Culture supernatant proteins of human kidney PDGFRβ+ mesenchymal cells after 96 h TGF-β1 versus untreated

Human kidney PDGFRβ+ mesenchymal cells were used to model fibroblast-to-myofibroblast activation in kidney fibrosis. In serum-free medium with ascorbate and macromolecular crowders, cultures were exposed to 10 ng/ml TGF-β1 for 96 h or left untreated, and the secreted proteins in the medium were precipitated and compared.

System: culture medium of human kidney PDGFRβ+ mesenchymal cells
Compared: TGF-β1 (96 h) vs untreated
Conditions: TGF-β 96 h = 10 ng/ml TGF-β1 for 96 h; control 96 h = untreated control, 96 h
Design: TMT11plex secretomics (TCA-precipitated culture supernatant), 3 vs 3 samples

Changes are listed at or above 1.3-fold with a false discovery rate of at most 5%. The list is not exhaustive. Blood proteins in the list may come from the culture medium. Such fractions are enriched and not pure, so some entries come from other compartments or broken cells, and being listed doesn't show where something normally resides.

Of 2648 proteins compared, 102 were higher and 80 lower in “TGF-β 96 h” than in “control 96 h”.

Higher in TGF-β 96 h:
SFRP2 Secreted frizzled-related protein 2 [Q96HF1] | 12x, 3/3 agree, q=0.0002
POSTN Periostin [Q15063] | 6.9x, 3/3 agree, q=0.0002
BGN Biglycan [P21810] | 3.8x, 3/3 agree, q=0.0002
TGFBI Transforming growth factor-beta-induced protein ig-h3 [Q15582] | 3.7x, 3/3 agree, q=0.0002
GDF6 Growth/differentiation factor 6 [Q6KF10] | 3.3x, 3/3 agree, q=0.0002
LTBP2 Latent-transforming growth factor beta-binding protein 2 [Q14767] | 3.2x, 3/3 agree, q=0.0002
IL11 Interleukin-11 [P20809] | 2.7x, 3/3 agree, q=0.004
IGFBP7 Insulin-like growth factor-binding protein 7 [Q16270] | 2.6x, 3/3 agree, q=0.0008
AMIGO2 Amphoterin-induced protein 2 [Q86SJ2] | 2.6x, 3/3 agree, q=0.02
IGFBP3 Insulin-like growth factor-binding protein 3 [P17936] | 2.5x, 3/3 agree, q=0.006
HTRA1 Serine protease HTRA1 [Q92743] | 2.5x, 3/3 agree, q=0.0007
LMCD1 LIM and cysteine-rich domains protein 1 [Q9NZU5] | 2.4x, 3/3 agree, q=0.002
SERPINE1 Plasminogen activator inhibitor 1 [P05121] | 2.4x, 3/3 agree, q=0.002
FBN1 Fibrillin-1 [P35555] | 2.4x, 3/3 agree, q=0.002
OLFML2B Olfactomedin-like protein 2B [Q68BL8] | 2.4x, 3/3 agree, q=0.002
INHBA Inhibin beta A chain [P08476] | 2.3x, 3/3 agree, q=0.003
GALNT16 Polypeptide N-acetylgalactosaminyltransferase 16 [Q8N428] | 2.2x, 3/3 agree, q=0.009
COL4A1 Collagen alpha-1(IV) chain [P02462] | 2.2x, 3/3 agree, q=0.004
HAPLN3 Hyaluronan and proteoglycan link protein 3 [Q96S86] | 2.2x, 3/3 agree, q=0.004
COL5A1 Collagen alpha-1(V) chain [P20908] | 2.2x, 3/3 agree, q=0.002
MARCKSL1 MARCKS-related protein [P49006] | 2.2x, 3/3 agree, q=0.007
MMP14 Matrix metalloproteinase-14 [P50281] | 2.1x, 3/3 agree, q=0.003
SERPINE2 Glia-derived nexin [P07093] | 2.1x, 3/3 agree, q=0.002
SEMA3C Semaphorin-3C [Q99985] | 2.1x, 3/3 agree, q=0.002
HMCN1 Hemicentin-1 [Q96RW7] | 2.1x, 3/3 agree, q=0.003
ADAMTS7 A disintegrin and metalloproteinase with thrombospondin motifs 7 [Q9UKP4] | 2.1x, 3/3 agree, q=0.004
GREM1 Gremlin-1 [O60565] | 2.1x, 3/3 agree, q=0.007
CDH11 Cadherin-11 [P55287] | 2x, 3/3 agree, q=0.003
PHACTR4 Phosphatase and actin regulator 4 [Q8IZ21] | 2x, 2/2 agree, q=0.02
MMP11 Stromelysin-3 [P24347] | 2x, 3/3 agree, q=0.003
MMP2 72 kDa type IV collagenase [P08253] | 2x, 3/3 agree, q=0.002
GCNT2 N-acetyllactosaminide beta-1,6-N-acetylglucosaminyl-transferase [Q8N0V5] | 2x, 3/3 agree, q=0.02
MARCKS Myristoylated alanine-rich C-kinase substrate [P29966] | 1.9x, 3/3 agree, q=0.01
SPARC SPARC [P09486] | 1.9x, 3/3 agree, q=0.004
TNC Tenascin [P24821] | 1.9x, 3/3 agree, q=0.004
COL7A1 Collagen alpha-1(VII) chain [Q02388] | 1.9x, 3/3 agree, q=0.002
ENO3 Beta-enolase [P13929] | 1.9x, 3/3 agree, q=0.01
BTD Biotinidase [P43251] | 1.8x, 3/3 agree, q=0.009
TXNDC17 Thioredoxin domain-containing protein 17 [Q9BRA2] | 1.8x, 3/3 agree, q=0.03
TP53I3 Quinone oxidoreductase PIG3 [Q53FA7] | 1.8x, 3/3 agree, q=0.005
PTK7 Inactive tyrosine-protein kinase 7 [Q13308] | 1.8x, 3/3 agree, q=0.007
DCBLD1 Discoidin, CUB and LCCL domain-containing protein 1 [Q8N8Z6] | 1.8x, 3/3 agree, q=0.02
SCO1 Protein SCO1 homolog, mitochondrial [O75880] | 1.8x, 3/3 agree, q=0.03
H6PD GDH/6PGL endoplasmic bifunctional protein [O95479] | 1.8x, 3/3 agree, q=0.02
COL11A1 Collagen alpha-1(XI) chain [P12107] | 1.8x, 3/3 agree, q=0.006
PLXDC2 Plexin domain-containing protein 2 [Q6UX71] | 1.8x, 3/3 agree, q=0.008
LIF Leukemia inhibitory factor [P15018] | 1.7x, 3/3 agree, q=0.03
PXDN Peroxidasin homolog [Q92626] | 1.7x, 3/3 agree, q=0.008
SLC34A3 Sodium-dependent phosphate transport protein 2C [Q8N130] | 1.7x, 3/3 agree, q=0.02
LTBP3 Latent-transforming growth factor beta-binding protein 3 [Q9NS15] | 1.7x, 3/3 agree, q=0.008
FARP1 FERM, ARHGEF and pleckstrin domain-containing protein 1 [Q9Y4F1] | 1.7x, 3/3 agree, q=0.03
EIF3D Eukaryotic translation initiation factor 3 subunit D [O15371] | 1.7x, 3/3 agree, q=0.02
TAGLN Transgelin [Q01995] | 1.6x, 3/3 agree, q=0.02
LFNG Beta-1,3-N-acetylglucosaminyltransferase lunatic fringe [Q8NES3] | 1.6x, 3/3 agree, q=0.01
FHL2 Four and a half LIM domains protein 2 [Q14192] | 1.6x, 3/3 agree, q=0.007
CLSTN2 Calsyntenin-2 [Q9H4D0] | 1.6x, 3/3 agree, q=0.01
COL6A2 Collagen alpha-2(VI) chain [P12110] | 1.6x, 3/3 agree, q=0.01
JPT2 Jupiter microtubule associated homolog 2 [Q9H910] | 1.6x, 3/3 agree, q=0.02
GDF15 Growth/differentiation factor 15 [Q99988] | 1.6x, 3/3 agree, q=0.008
NTM Neurotrimin [Q9P121] | 1.6x, 3/3 agree, q=0.02
MRC2 C-type mannose receptor 2 [Q9UBG0] | 1.6x, 3/3 agree, q=0.02
CCN2 CCN family member 2 [P29279] | 1.6x, 3/3 agree, q=0.02
PDIA5 Protein disulfide-isomerase A5 [Q14554] | 1.6x, 3/3 agree, q=0.04
RPL36AL Ribosomal protein eL42-like [Q969Q0] | 1.5x, 3/3 agree, q=0.02
THBS1 Thrombospondin-1 [P07996] | 1.5x, 3/3 agree, q=0.02
CTHRC1 Collagen triple helix repeat-containing protein 1 [Q96CG8] | 1.5x, 3/3 agree, q=0.02
ARHGAP1 Rho GTPase-activating protein 1 [Q07960] | 1.5x, 3/3 agree, q=0.01
NRP2 Neuropilin-2 [O60462] | 1.5x, 3/3 agree, q=0.02
AP3B1 AP-3 complex subunit beta-1 [O00203] | 1.5x, 3/3 agree, q=0.02
GAS6 Growth arrest-specific protein 6 [Q14393] | 1.5x, 3/3 agree, q=0.02
CSDE1 Cold shock domain-containing protein E1 [O75534] | 1.5x, 3/3 agree, q=0.02
CRIP2 Cysteine-rich protein 2 [P52943] | 1.5x, 3/3 agree, q=0.02
DPYSL3 Dihydropyrimidinase-related protein 3 [Q14195] | 1.5x, 3/3 agree, q=0.02
EPHB2 Ephrin type-B receptor 2 [P29323] | 1.5x, 3/3 agree, q=0.02
EPHB4 Ephrin type-B receptor 4 [P54760] | 1.5x, 3/3 agree, q=0.04
PDGFC Platelet-derived growth factor C [Q9NRA1] | 1.5x, 3/3 agree, q=0.02
LRPAP1 Alpha-2-macroglobulin receptor-associated protein [P30533] | 1.5x, 3/3 agree, q=0.04
EIF2B2 Translation initiation factor eIF2B subunit beta [P49770] | 1.5x, 3/3 agree, q=0.05
SEMA7A Semaphorin-7A [O75326] | 1.5x, 3/3 agree, q=0.02
PAWR PRKC apoptosis WT1 regulator protein [Q96IZ0] | 1.5x, 3/3 agree, q=0.02
TPM1 Tropomyosin alpha-1 chain [P09493] | 1.5x, 3/3 agree, q=0.04
SLC39A10 Zinc transporter ZIP10 [Q9ULF5] | 1.5x, 3/3 agree, q=0.04
GLA Alpha-galactosidase A [P06280] | 1.4x, 3/3 agree, q=0.04
MAMDC2 MAM domain-containing protein 2 [Q7Z304] | 1.4x, 3/3 agree, q=0.02
SIRPA Tyrosine-protein phosphatase non-receptor type substrate 1 [P78324] | 1.4x, 3/3 agree, q=0.04
SSC5D Soluble scavenger receptor cysteine-rich domain-containing protein SSC5D [A1L4H1] | 1.4x, 3/3 agree, q=0.04
GALNT2 Polypeptide N-acetylgalactosaminyltransferase 2 [Q10471] | 1.4x, 3/3 agree, q=0.02
IGF2R Cation-independent mannose-6-phosphate receptor [P11717] | 1.4x, 3/3 agree, q=0.04
B4GALT1 Beta-1,4-galactosyltransferase 1 [P15291] | 1.4x, 3/3 agree, q=0.05
PCDHGB5 Protocadherin gamma-B5 [Q9Y5G0] | 1.4x, 3/3 agree, q=0.04
RPL36A Large ribosomal subunit protein eL42 [P83881] | 1.4x, 3/3 agree, q=0.02
NHERF1 Na(+)/H(+) exchange regulatory cofactor NHE-RF1 [O14745] | 1.4x, 3/3 agree, q=0.04
PALLD Palladin [Q8WX93] | 1.4x, 3/3 agree, q=0.04
GALNT10 Polypeptide N-acetylgalactosaminyltransferase 10 [Q86SR1] | 1.4x, 3/3 agree, q=0.05
PLOD2 Procollagen-lysine,2-oxoglutarate 5-dioxygenase 2 [O00469] | 1.4x, 3/3 agree, q=0.04
MATN3 Matrilin-3 [O15232] | 1.4x, 3/3 agree, q=0.03
TIMP1 Metalloproteinase inhibitor 1 [P01033] | 1.3x, 3/3 agree, q=0.03
CNN2 Calponin-2 [Q99439] | 1.3x, 3/3 agree, q=0.04
MYLK Myosin light chain kinase, smooth muscle [Q15746] | 1.3x, 3/3 agree, q=0.04
CNN1 Calponin-1 [P51911] | 1.3x, 3/3 agree, q=0.04
EHD2 EH domain-containing protein 2 [Q9NZN4] | 1.3x, 3/3 agree, q=0.05
PTPRK Receptor-type tyrosine-protein phosphatase kappa [Q15262] | 1.3x, 3/3 agree, q=0.04

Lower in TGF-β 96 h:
CKB Creatine kinase B-type [P12277] | 3x, 3/3 agree, q=0.03
CFB Complement factor B [P00751] | 2.9x, 3/3 agree, q=0.0005
COL1A2 Collagen alpha-2(I) chain [P08123] | 2.6x, 3/3 agree, q=0.002
CPA4 Carboxypeptidase A4 [Q9UI42] | 2.6x, 3/3 agree, q=0.0009
IGFBP6 Insulin-like growth factor-binding protein 6 [P24592] | 2.4x, 3/3 agree, q=0.004
OAF Out at first protein homolog [Q86UD1] | 2.2x, 3/3 agree, q=0.002
SNRPB Small nuclear ribonucleoprotein-associated proteins B and B' [P14678] | 2.2x, 3/3 agree, q=0.03
SRGN Serglycin [P10124] | 2.1x, 3/3 agree, q=0.002
PTX3 Pentraxin-related protein PTX3 [P26022] | 2.1x, 3/3 agree, q=0.005
LRRN4 Leucine-rich repeat neuronal protein 4 [Q8WUT4] | 2x, 3/3 agree, q=0.03
LGALS3BP Galectin-3-binding protein [Q08380] | 2x, 3/3 agree, q=0.003
H2BC13 Histone H2B type 1-L [Q99880] | 1.9x, 3/3 agree, q=0.002
RBM22 Pre-mRNA-splicing factor RBM22 [Q9NW64] | 1.9x, 3/3 agree, q=0.02
H2BC5 Histone H2B type 1-D [P58876] | 1.9x, 3/3 agree, q=0.002
C4A Complement C4-A [P0C0L4] | 1.9x, 3/3 agree, q=0.005
H2BC11 Histone H2B type 1-J [P06899] | 1.9x, 3/3 agree, q=0.002
TFPI Tissue factor pathway inhibitor [P10646] | 1.9x, 3/3 agree, q=0.009
PSMB8 Proteasome subunit beta type-8 [P28062] | 1.8x, 3/3 agree, q=0.004
C1S Complement C1s subcomponent [P09871] | 1.8x, 3/3 agree, q=0.008
COL22A1 Collagen alpha-1(XXII) chain [Q8NFW1] | 1.8x, 3/3 agree, q=0.01
SDC4 Syndecan-4 [P31431] | 1.7x, 3/3 agree, q=0.005
HDHD2 Haloacid dehalogenase-like hydrolase domain-containing protein 2 [Q9H0R4] | 1.7x, 3/3 agree, q=0.04
ABI3BP Target of Nesh-SH3 [Q7Z7G0] | 1.7x, 3/3 agree, q=0.007
SPP1 Osteopontin [P10451] | 1.7x, 3/3 agree, q=0.009
TCN2 Transcobalamin-2 [P20062] | 1.7x, 3/3 agree, q=0.005
NTNG1 Netrin-G1 [Q9Y2I2] | 1.7x, 3/3 agree, q=0.01
SEMA3A Semaphorin-3A [Q14563] | 1.7x, 3/3 agree, q=0.03
GCNT1 Beta-1,3-galactosyl-O-glycosyl-glycoprotein beta-1,6-N-acetylglucosaminyltransferase [Q02742] | 1.7x, 3/3 agree, q=0.01
COL18A1 Collagen alpha-1(XVIII) chain [P39060] | 1.7x, 3/3 agree, q=0.007
PTGDS Prostaglandin-H2 D-isomerase [P41222] | 1.7x, 3/3 agree, q=0.04
HSPG2 Basement membrane-specific heparan sulfate proteoglycan core protein [P98160] | 1.7x, 3/3 agree, q=0.01
H3-7 Histone H3-7 [Q5TEC6] | 1.7x, 3/3 agree, q=0.04
TMEM109 Voltage-gated monoatomic cation channel TMEM109 [Q9BVC6] | 1.6x, 3/3 agree, q=0.03
H3-3A Histone H3.3 [P84243] | 1.6x, 3/3 agree, q=0.05
SERPING1 Plasma protease C1 inhibitor [P05155] | 1.6x, 3/3 agree, q=0.01
C1R Complement C1r subcomponent [P00736] | 1.6x, 3/3 agree, q=0.008
LAMA3 Laminin subunit alpha-3 [Q16787] | 1.6x, 3/3 agree, q=0.01
C1RL Complement C1r subcomponent-like protein [Q9NZP8] | 1.6x, 3/3 agree, q=0.02
H2AX Histone H2AX [P16104] | 1.6x, 3/3 agree, q=0.01
CLU Clusterin [P10909] | 1.6x, 3/3 agree, q=0.01
B4GAT1 Beta-1,4-glucuronyltransferase 1 [O43505] | 1.6x, 3/3 agree, q=0.02
COL12A1 Collagen alpha-1(XII) chain [Q99715] | 1.6x, 3/3 agree, q=0.02
H2AC21 Histone H2A type 2-B [Q8IUE6] | 1.5x, 3/3 agree, q=0.02
QSOX1 Sulfhydryl oxidase 1 [O00391] | 1.5x, 3/3 agree, q=0.01
FBLN7 Fibulin-7 [Q53RD9] | 1.5x, 3/3 agree, q=0.02
PSMA7 Proteasome subunit alpha type-7 [O14818] | 1.5x, 3/3 agree, q=0.009
FTL Ferritin light chain [P02792] | 1.5x, 3/3 agree, q=0.02
CACYBP Calcyclin-binding protein [Q9HB71] | 1.5x, 3/3 agree, q=0.02
MX1 Interferon-induced GTP-binding protein Mx1 [P20591] | 1.5x, 3/3 agree, q=0.03
PSMA6 Proteasome subunit alpha type-6 [P60900] | 1.5x, 3/3 agree, q=0.01
PSMA3 Proteasome subunit alpha type-3 [P25788] | 1.5x, 3/3 agree, q=0.02
H2AC4 Histone H2A type 1-B/E [P04908] | 1.5x, 3/3 agree, q=0.02
CAVIN2 Caveolae-associated protein 2 [O95810] | 1.5x, 3/3 agree, q=0.03
AKR1B1 Aldo-keto reductase family 1 member B1 [P15121] | 1.5x, 3/3 agree, q=0.03
L1CAM Neural cell adhesion molecule L1 [P32004] | 1.5x, 3/3 agree, q=0.02
SLC3A2 Amino acid transporter heavy chain SLC3A2 [P08195] | 1.5x, 3/3 agree, q=0.04
COCH Cochlin [O43405] | 1.4x, 3/3 agree, q=0.03
CHRDL1 Chordin-like protein 1 [Q9BU40] | 1.4x, 3/3 agree, q=0.03
H2AZ1 Histone H2A.Z [P0C0S5] | 1.4x, 3/3 agree, q=0.02
PSMB5 Proteasome subunit beta type-5 [P28074] | 1.4x, 3/3 agree, q=0.02
METAP2 Methionine aminopeptidase 2 [P50579] | 1.4x, 3/3 agree, q=0.02
RPL5 Large ribosomal subunit protein uL18 [P46777] | 1.4x, 3/3 agree, q=0.02
B2M Beta-2-microglobulin [P61769] | 1.4x, 3/3 agree, q=0.05
GTPBP1 GTP-binding protein 1 [O00178] | 1.4x, 3/3 agree, q=0.04
HMGN3 High mobility group nucleosome-binding domain-containing protein 3 [Q15651] | 1.4x, 3/3 agree, q=0.03
PSMA4 Proteasome subunit alpha type-4 [P25789] | 1.4x, 3/3 agree, q=0.02
NIBAN1 Protein Niban 1 [Q9BZQ8] | 1.4x, 3/3 agree, q=0.03
CLIP1 CAP-Gly domain-containing linker protein 1 [P30622] | 1.4x, 3/3 agree, q=0.02
PSMB3 Proteasome subunit beta type-3 [P49720] | 1.4x, 3/3 agree, q=0.03
APLP2 Amyloid beta precursor like protein 2 [Q06481] | 1.4x, 3/3 agree, q=0.03
PSMA1 Proteasome subunit alpha type-1 [P25786] | 1.4x, 3/3 agree, q=0.03
SERPINB1 Leukocyte elastase inhibitor [P30740] | 1.4x, 3/3 agree, q=0.04
CFH Complement factor H [P08603] | 1.4x, 3/3 agree, q=0.05
LOXL2 Lysyl oxidase homolog 2 [Q9Y4K0] | 1.4x, 3/3 agree, q=0.02
COL5A2 Collagen alpha-2(V) chain [P05997] | 1.3x, 3/3 agree, q=0.03
PDIA4 Protein disulfide-isomerase A4 [P13667] | 1.3x, 3/3 agree, q=0.04
NQO1 NAD(P)H dehydrogenase [quinone] 1 [P15559] | 1.3x, 3/3 agree, q=0.05
ETFA Electron transfer flavoprotein subunit alpha, mitochondrial [P13804] | 1.3x, 3/3 agree, q=0.04
RPL10A Large ribosomal subunit protein uL1 [P62906] | 1.3x, 3/3 agree, q=0.04
SEPTIN9 Septin-9 [Q9UHD8] | 1.3x, 3/3 agree, q=0.04

Periostin, SFRP2, biglycan, TGFBI, LTBP2, IL11, SERPINE1, GREM1 and activin A (INHBA) are among the proteins that rise, consistent with sustained TGF-β signalling and matrix production. Histone H2B variants, complement proteins (CFB, C4A, C1S, SERPING1) and osteopontin are lower. Intracellular proteins in a supernatant, such as histones, can come from released cell contents rather than secretion.